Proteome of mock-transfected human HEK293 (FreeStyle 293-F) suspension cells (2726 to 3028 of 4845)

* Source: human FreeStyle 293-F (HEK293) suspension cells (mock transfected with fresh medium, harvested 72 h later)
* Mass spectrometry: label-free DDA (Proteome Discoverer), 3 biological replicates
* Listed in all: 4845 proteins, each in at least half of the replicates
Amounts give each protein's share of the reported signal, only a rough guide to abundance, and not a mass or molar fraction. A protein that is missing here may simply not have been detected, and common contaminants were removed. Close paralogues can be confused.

Inhibitor of nuclear factor kappa-B kinase subunit alpha (CHUK): 27 ppm; Glutathione peroxidase (GPX1): 27 ppm; Epsin-2 (EPN2): 27 ppm; 5'(3')-deoxyribonucleotidase, cytosolic type (NT5C): 27 ppm; ADP-ribosylation factor-like protein 8B (ARL8B): 27 ppm; Proteasome assembly chaperone 2 (PSMG2): 27 ppm; Mitochondrial chaperone BCS1 (BCS1L): 27 ppm; Pre-mRNA-splicing factor ATP-dependent RNA helicase PRP16 (DHX38): 27 ppm; Protein transport protein Sec24D (SEC24D): 27 ppm; ATP-dependent RNA helicase DHX8 (DHX8): 27 ppm; RING-type E3 ubiquitin transferase (RNF126): 27 ppm; ATP-dependent RNA helicase DDX19B (DDX19B): 27 ppm; (3R)-3-hydroxyacyl-CoA dehydrogenase (HSD17B8): 27 ppm; BAR/IMD domain-containing adapter protein 2-like 1 (BAIAP2L1): 27 ppm; Retinal dehydrogenase 2 (ALDH1A2): 27 ppm; Egl nine homolog 1 (EGLN1): 27 ppm; rRNA adenine N(6)-methyltransferase (DIMT1): 27 ppm; tRNA (adenine(58)-N(1))-methyltransferase non-catalytic subunit TRM6 (TRMT6): 27 ppm; Threonylcarbamoyl-AMP synthase (YRDC): 27 ppm; Ran-binding protein 9 (RANBP9): 27 ppm; SPARC-related modular calcium-binding protein 1 (SMOC1): 27 ppm; Cytochrome c oxidase subunit 1 (MT-CO1): 27 ppm; Transmembrane protein 11, mitochondrial (TMEM11): 27 ppm; Serine/arginine-rich-splicing factor 4 (SRSF4): 27 ppm; HEAT repeat-containing protein 6 (HEATR6): 27 ppm; CCAAT/enhancer-binding protein zeta (CEBPZ): 27 ppm; Sulfhydryl oxidase 2 (QSOX2): 27 ppm; Laminin subunit alpha-5 (LAMA5): 27 ppm; Histone-lysine N-methyltransferase EHMT1 (EHMT1): 27 ppm.
Cytochrome b5 (CYB5A): 26 ppm; Exosome complex component RRP40 (EXOSC3): 26 ppm; Prostaglandin reductase 2 (PTGR2): 26 ppm; 60S ribosomal export protein NMD3 (NMD3): 26 ppm; 39S ribosomal protein L30, mitochondrial (MRPL30): 26 ppm; Arginine and glutamate-rich protein 1 (ARGLU1): 26 ppm; Enolase-phosphatase E1 (ENOPH1): 26 ppm; Small ribosomal subunit protein mS31 (MRPS31): 26 ppm; Protein Hikeshi (HIKESHI): 26 ppm; Protein kinase C iota type (PRKCI): 26 ppm; Protein YIPF5 (YIPF5): 26 ppm; Nuclear distribution protein nudE homolog 1 (NDE1): 26 ppm; Secernin-2 (SCRN2): 26 ppm; TBC1 domain family member 5 (TBC1D5): 26 ppm; Protein phosphatase EYA3 (EYA3): 26 ppm; Phosphatidylinositol transfer protein alpha isoform (PITPNA): 26 ppm; FH1/FH2 domain-containing protein 1 (FHOD1): 26 ppm; THO complex subunit 5 (THOC5): 26 ppm; Interferon regulatory factor 3 (IRF3): 26 ppm; Exocyst complex component 3 (EXOC3): 26 ppm; Syntaxin-18 (STX18): 26 ppm; Geminin (GMNN): 26 ppm; Hydroxymethylglutaryl-CoA lyase, mitochondrial (HMGCL): 26 ppm; Mitochondrial assembly of ribosomal large subunit protein 1 (MALSU1): 26 ppm; Kinesin heavy chain isoform 5C (KIF5C): 26 ppm; Nucleus accumbens-associated protein 1 (NACC1): 26 ppm; Toll-interacting protein (TOLLIP): 26 ppm; Protein LSM12 (LSM12): 26 ppm; Xaa-Pro aminopeptidase 3 (XPNPEP3): 26 ppm.
Death domain-associated protein 6 (DAXX): 26 ppm; DDB1- and CUL4-associated factor 1 (DCAF1): 26 ppm; Mitochondrial nucleoid factor 1 (UQCC2): 26 ppm; DNA replication complex GINS protein SLD5 (GINS4): 26 ppm; Protein misato homolog 1 (MSTO1): 26 ppm; Uracil-DNA glycosylase (UNG): 26 ppm; Mitochondrial fission 1 protein (FIS1): 26 ppm; General transcription factor 3C polypeptide 3 (GTF3C3): 26 ppm; Vacuolar protein sorting-associated protein 33A (VPS33A): 26 ppm; Utrophin (UTRN): 26 ppm; NPC intracellular cholesterol transporter 1 (NPC1): 26 ppm; DNA polymerase epsilon subunit 4 (POLE4): 26 ppm; Dipeptidyl peptidase 1 (CTSC): 26 ppm; Mannose-1-phosphate guanylyltransferase regulatory subunit alpha (GMPPA): 26 ppm; Dystonin (DST): 26 ppm; ADP-ribose pyrophosphatase, mitochondrial (NUDT9): 26 ppm; Serine/threonine-protein phosphatase 4 catalytic subunit (PPP4C): 26 ppm; Transcription factor Jun (JUN): 26 ppm; E3 ubiquitin-protein ligase RNF14 (RNF14): 26 ppm; Deoxyribonuclease TATDN1 (TATDN1): 26 ppm; Protein archease (ZBTB8OS): 26 ppm; Trafficking protein particle complex subunit 5 (TRAPPC5): 26 ppm; Palladin (PALLD): 26 ppm; Tubulin beta-2A chain (TUBB2A): 26 ppm; Armadillo repeat-containing protein 6 (ARMC6): 25 ppm; Mitochondrial Rho GTPase (RHOT1): 25 ppm; Reticulophagy regulator 3 (RETREG3): 25 ppm; Protein deacetylase HDAC6 (HDAC6): 25 ppm; RNA polymerase II subunit A C-terminal domain phosphatase SSU72 (SSU72): 25 ppm.
39S ribosomal protein L27, mitochondrial (MRPL27): 25 ppm; Sister chromatid cohesion protein PDS5 homolog B (PDS5B): 25 ppm; Glucose-induced degradation protein 8 homolog (GID8): 25 ppm; HEAT repeat-containing protein 1 (HEATR1): 25 ppm; DNA-directed RNA polymerases I, II, and III subunit RPABC5 (POLR2L): 25 ppm; Golgin subfamily A member 2 (GOLGA2): 25 ppm; Nucleoredoxin (NXN): 25 ppm; Queuosine 5'-phosphate N-glycosylase/hydrolase (QNG1): 25 ppm; WD repeat-containing protein 6 (WDR6): 25 ppm; NADH dehydrogenase [ubiquinone] 1 beta subcomplex subunit 1 (NDUFB1): 25 ppm; Kinetochore protein Spc25 (SPC25): 25 ppm; SPRY domain-containing protein 4 (SPRYD4): 25 ppm; Telomeric repeat-binding factor 2-interacting protein 1 (TERF2IP): 25 ppm; NADH dehydrogenase [ubiquinone] 1 alpha subcomplex subunit 2 (NDUFA2): 25 ppm; CDKN2A-interacting protein (CDKN2AIP): 25 ppm; Ras-related C3 botulinum toxin substrate 3 (RAC3): 25 ppm; Deoxyhypusine hydroxylase (DOHH): 25 ppm; Oxaloacetate tautomerase FAHD1, mitochondrial (FAHD1): 25 ppm; Cyclin-T1 (CCNT1): 25 ppm; Ral GTPase-activating protein subunit beta (RALGAPB): 25 ppm; Ubiquitin-protein ligase E3C (UBE3C): 25 ppm; Putative peptidyl-tRNA hydrolase PTRHD1 (PTRHD1): 25 ppm; Ubiquinone biosynthesis protein COQ9, mitochondrial (COQ9): 25 ppm; Glycogen synthase kinase-3 beta (GSK3B): 25 ppm; U3 small nucleolar RNA-associated protein 18 homolog (UTP18): 25 ppm; Neogenin (NEO1): 25 ppm; Succinate dehydrogenase cytochrome b560 subunit, mitochondrial (SDHC): 25 ppm; NEDD8 ultimate buster 1 (NUB1): 25 ppm; Exosome complex component CSL4 (EXOSC1): 25 ppm.
Squalene monooxygenase (SQLE): 25 ppm; Probable ATP-dependent RNA helicase DDX49 (DDX49): 25 ppm; Armadillo repeat-containing X-linked protein 3 (ARMCX3): 25 ppm; HIG1 domain family member 1A, mitochondrial (HIGD1A): 25 ppm; ATP-binding cassette sub-family B member 10, mitochondrial (ABCB10): 25 ppm; Metalloproteinase inhibitor 2 (TIMP2): 25 ppm; Cytoplasmic dynein 2 heavy chain 1 (DYNC2H1): 24 ppm; Striatin-3 (STRN3): 24 ppm; Synaptosomal-associated protein 23 (SNAP23): 24 ppm; SH2/SH3 adapter protein NCK1 (NCK1): 24 ppm; Cytokine receptor-like factor 3 (CRLF3): 24 ppm; Survival motor neuron protein (SMN1): 24 ppm; ADP-ribosylation factor GTPase-activating protein 3 (ARFGAP3): 24 ppm; Mitochondrial pyruvate carrier (MPC2): 24 ppm; Protein phosphatase 1A (PPM1A): 24 ppm; Ribosome quality control complex subunit TCF25 (TCF25): 24 ppm; SR-related and CTD-associated factor 8 (SCAF8): 24 ppm; NF-kappa-B-activating protein (NKAP): 24 ppm; Regulation of nuclear pre-mRNA domain-containing protein 2 (RPRD2): 24 ppm; Cytosolic purine 5'-nucleotidase (NT5C2): 24 ppm; SWI/SNF-related matrix-associated actin-dependent regulator of chromatin subfamily A containing DEAD/H box 1 (SMARCAD1): 24 ppm; Abl interactor 2 (ABI2): 24 ppm; Ribosome biogenesis protein BOP1 (BOP1): 24 ppm; Cyclin-dependent kinases regulatory subunit 1 (CKS1B): 24 ppm; Casein kinase I isoform alpha (CSNK1A1): 24 ppm; Golgi-resident adenosine 3',5'-bisphosphate 3'-phosphatase (BPNT2): 24 ppm; Reactive oxygen species modulator 1 (ROMO1): 24 ppm; Osteoclast-stimulating factor 1 (OSTF1): 24 ppm; Prostaglandin E synthase 2 (PTGES2): 24 ppm.
Exostosin-2 (EXT2): 24 ppm; Transmembrane protein 209 (TMEM209): 24 ppm; Endoplasmic reticulum membrane protein complex subunit 7 (EMC7): 24 ppm; TRPM8 channel-associated factor 1 (TCAF1): 24 ppm; Protein argonaute-2 (AGO2): 24 ppm; Migration and invasion enhancer 1 (MIEN1): 24 ppm; Endoplasmic reticulum-Golgi intermediate compartment protein 3 (ERGIC3): 24 ppm; Paraoxonase 2, isoform CRA_a (PON2): 24 ppm; Prolyl 3-hydroxylase OGFOD1 (OGFOD1): 24 ppm; tRNA (uracil-5-)-methyltransferase homolog A (TRMT2A): 24 ppm; Latexin (LXN): 24 ppm; Histone acetyltransferase KAT7 (KAT7): 24 ppm; High mobility group nucleosome-binding domain-containing protein 5 (HMGN5): 24 ppm; Splicing regulatory glutamine/lysine-rich protein 1 (SREK1): 24 ppm; Large ribosomal subunit protein mL54 (MRPL54): 24 ppm; Transcription and mRNA export factor ENY2 (ENY2): 24 ppm; Adhesion G protein-coupled receptor B3 (ADGRB3): 24 ppm; Mitogen-activated protein kinase kinase kinase 7 (MAP3K7): 24 ppm; FYVE and coiled-coil domain-containing protein 1 (FYCO1): 24 ppm; Spliceosome-associated protein CWC15 homolog (CWC15): 24 ppm; Queuine tRNA-ribosyltransferase accessory subunit 2 (QTRT2): 24 ppm; Pyruvate carboxylase, mitochondrial (PC): 23 ppm; Ethylmalonyl-CoA decarboxylase (ECHDC1): 23 ppm; Diphosphoinositol polyphosphate phosphohydrolase 1 (NUDT3): 23 ppm; Vesicle transport through interaction with t-SNAREs homolog 1B (VTI1B): 23 ppm; TMEM256-PLSCR3 readthrough (NMD candidate) (TMEM256-PLSCR3): 23 ppm; Serine/threonine-protein phosphatase 1 regulatory subunit 10 (PPP1R10): 23 ppm; Leucine-rich repeat LGI family member 2 (LGI2): 23 ppm; Bcl-2-like protein 13 (BCL2L13): 23 ppm.
Basal cell adhesion molecule (BCAM): 23 ppm; Telomere length regulation protein TEL2 homolog (TELO2): 23 ppm; ER membrane protein complex subunit 5 (MMGT1): 23 ppm; Beta-adducin (ADD2): 23 ppm; Serine/threonine-protein kinase PLK1 (PLK1): 23 ppm; Ras-related protein Rab-23 (RAB23): 23 ppm; HLA class I histocompatibility antigen, C alpha chain (HLA-C): 23 ppm; E3 ubiquitin-protein ligase RBBP6 (RBBP6): 23 ppm; 5'-AMP-activated protein kinase catalytic subunit alpha-1 (PRKAA1): 23 ppm; EKC/KEOPS complex subunit TP53RK (TP53RK): 23 ppm; DDB1- and CUL4-associated factor 8 (DCAF8): 23 ppm; Guanine nucleotide-binding protein subunit alpha-13 (GNA13): 23 ppm; Tuftelin-interacting protein 11 (TFIP11): 23 ppm; Serine/threonine-protein phosphatase 4 regulatory subunit 3A (PPP4R3A): 23 ppm; Serine/threonine-protein kinase VRK1 (VRK1): 23 ppm; Aspartyl/asparaginyl beta-hydroxylase (ASPH): 23 ppm; Coilin (COIL): 23 ppm; CCA tRNA nucleotidyltransferase 1, mitochondrial (TRNT1): 23 ppm; GRIP and coiled-coil domain-containing protein 2 (GCC2): 23 ppm; Transcriptional repressor protein YY1 (YY1): 23 ppm; Probable ATP-dependent RNA helicase DDX27 (DDX27): 23 ppm; Glutathione peroxidase 3 (GPX3): 23 ppm; Protein polybromo-1 (PBRM1): 23 ppm; Charged multivesicular body protein 6 (CHMP6): 23 ppm; Golgi membrane protein 1 (GOLM1): 23 ppm; Putative E3 ubiquitin-protein ligase UBR7 (UBR7): 23 ppm; Protein virilizer homolog (VIRMA): 23 ppm; Biogenesis of lysosome-related organelles complex 1 subunit 2 (BLOC1S2): 23 ppm; Small ribosomal subunit protein uS14m (MRPS14): 23 ppm.
Zinc finger protein 787 (ZNF787): 23 ppm; Ribosomal protein uL30-like (RPL7L1): 23 ppm; Grancalcin (GCA): 23 ppm; Ubiquitin-conjugating enzyme E2 T (UBE2T): 23 ppm; Spectrin beta chain, non-erythrocytic 2 (SPTBN2): 23 ppm; Lysophospholipase D GDPD1 (GDPD1): 23 ppm; Phosphatidylinositol 5-phosphate 4-kinase type-2 gamma (PIP4K2C): 23 ppm; NADH dehydrogenase [ubiquinone] 1 alpha subcomplex subunit 11 (NDUFA11): 23 ppm; Zinc finger protein 644 (ZNF644): 23 ppm; Protein FAM114A2 (FAM114A2): 22 ppm; Vacuolar protein sorting-associated protein 16 homolog (VPS16): 22 ppm; Peptidyl-prolyl cis-trans isomerase G (PPIG): 22 ppm; SNARE-associated protein Snapin (SNAPIN): 22 ppm; Phytanoyl-CoA dioxygenase, peroxisomal (PHYH): 22 ppm; Carboxymethylenebutenolidase homolog (CMBL): 22 ppm; Torsin-1B (TOR1B): 22 ppm; Membrane-bound transcription factor site-1 protease (MBTPS1): 22 ppm; Adenosine 5'-monophosphoramidase HINT2 (HINT2): 22 ppm; Phosphatidate cytidylyltransferase, mitochondrial (TAMM41): 22 ppm; Choline/ethanolaminephosphotransferase 1 (CEPT1): 22 ppm; Kinesin light chain 3 (KLC3): 22 ppm; Nucleoporin p58/p45 (NUP58): 22 ppm; Mediator of RNA polymerase II transcription subunit 1 (MED1): 22 ppm; Cell division cycle protein 16 homolog (CDC16): 22 ppm; ERI1 exoribonuclease 3 (ERI3): 22 ppm; Exocyst complex component (EXOC6): 22 ppm; CUGBP Elav-like family member 2 (CELF2): 22 ppm; Glycerol kinase (GK): 22 ppm; Coiled-coil domain-containing protein 93 (CCDC93): 22 ppm.
Surfeit locus protein 6 (SURF6): 22 ppm; Paired amphipathic helix protein Sin3a (SIN3A): 22 ppm; THO complex subunit 6 (THOC6): 22 ppm; Alpha-synuclein (SNCA): 22 ppm; Glutathione-specific gamma-glutamylcyclotransferase 2 (CHAC2): 22 ppm; DNA-3-methyladenine glycosylase (MPG): 22 ppm; Polycomb protein SUZ12 (SUZ12): 22 ppm; Glycoprotein endo-alpha-1,2-mannosidase-like protein (MANEAL): 22 ppm; Protein LZIC (LZIC): 22 ppm; THO complex subunit 1 (THOC1): 22 ppm; Regulator of G-protein signaling 10 (RGS10): 22 ppm; Nucleolar MIF4G domain-containing protein 1 (NOM1): 22 ppm; Protein Wiz (WIZ): 22 ppm; RNA-binding protein 27 (RBM27): 22 ppm; Exosome complex component RRP46 (EXOSC5): 22 ppm; Protein disulfide-isomerase A5 (PDIA5): 22 ppm; Trafficking protein particle complex subunit 11 (TRAPPC11): 22 ppm; DNA primase large subunit (PRIM2): 22 ppm; Calcineurin B homologous protein 1 (CHP1): 22 ppm; SRSF protein kinase 2 (SRPK2): 22 ppm; mRNA cap guanine-N(7) methyltransferase (RNMT): 22 ppm; Sialidase-1 (NEU1): 22 ppm; Transport and Golgi organization protein 1 homolog (MIA3): 22 ppm; Cytosolic Fe-S cluster assembly factor NUBP1 (NUBP1): 22 ppm; Thymidine kinase, cytosolic (TK1): 22 ppm; Protein Aster-A (GRAMD1A): 21 ppm; BUD13 homolog (BUD13): 21 ppm; RISC-loading complex subunit TARBP2 (TARBP2): 21 ppm; Zinc finger protein ubi-d4 (DPF2): 21 ppm.
Adenosine 5'-monophosphoramidase HINT3 (HINT3): 21 ppm; Alpha-parvin (PARVA): 21 ppm; Argininosuccinate synthase (ASS1): 21 ppm; E3 ubiquitin-protein ligase PPP1R11 (PPP1R11): 21 ppm; SPARC (SPARC): 21 ppm; Cell adhesion molecule 4 (CADM4): 21 ppm; STAM-binding protein (STAMBP): 21 ppm; Myosin phosphatase Rho-interacting protein (MPRIP): 21 ppm; Delta-1-pyrroline-5-carboxylate dehydrogenase, mitochondrial (ALDH4A1): 21 ppm; Ubiquitin-conjugating enzyme E2 G2 (UBE2G2): 21 ppm; Serine/threonine-protein phosphatase 6 regulatory subunit 1 (PPP6R1): 21 ppm; GPI transamidase component PIG-T (PIGT): 21 ppm; Histone-lysine N-methyltransferase SETD7 (SETD7): 21 ppm; Protocadherin-7 (PCDH7): 21 ppm; 2-aminoethanethiol dioxygenase (ADO): 21 ppm; Phosphatidylinositol 3,4,5-trisphosphate 5-phosphatase 2 (INPPL1): 21 ppm; MAP7 domain-containing protein 3 (MAP7D3): 21 ppm; Bromodomain adjacent to zinc finger domain protein 1A (BAZ1A): 21 ppm; Trafficking protein particle complex subunit 12 (TRAPPC12): 21 ppm; Ergosterol biosynthetic protein 28 homolog (ERG28): 21 ppm; SAP30-binding protein (SAP30BP): 21 ppm; Tetratricopeptide repeat protein 5 (TTC5): 21 ppm; Peptide-N(4)-(N-acetyl-beta-glucosaminyl)asparagine amidase (NGLY1): 21 ppm; Zinc finger MYM-type protein 3 (ZMYM3): 21 ppm; Thioredoxin domain-containing protein 9 (TXNDC9): 21 ppm; B-cell receptor-associated protein (BCAP29): 21 ppm; DNA-binding protein RFX7 (RFX7): 21 ppm; Ubiquitin-protein ligase E3A (UBE3A): 21 ppm; Uncharacterized protein KIAA1143 (KIAA1143): 21 ppm.
Small ribosomal subunit protein uS11m (MRPS11): 21 ppm; Paxillin (PXN): 21 ppm; Alpha-1,3-mannosyl-glycoprotein 4-beta-N-acetylglucosaminyltransferase B (MGAT4B): 21 ppm; RNA-binding protein Musashi homolog 1 (MSI1): 21 ppm; DNA replication complex GINS protein PSF2 (GINS2): 21 ppm; FGGY_N domain-containing protein (SHPK): 21 ppm; Syntaxin-binding protein 3 (STXBP3): 21 ppm; RNA-binding protein NOB1 (NOB1): 21 ppm; Condensin-2 complex subunit D3 (NCAPD3): 21 ppm; Bifunctional UDP-N-acetylglucosamine 2-epimerase/N-acetylmannosamine kinase (GNE): 21 ppm; Isoamyl acetate-hydrolyzing esterase 1 homolog (IAH1): 21 ppm; Bisphosphoglycerate mutase (BPGM): 21 ppm; TraB domain-containing protein (TRABD): 21 ppm.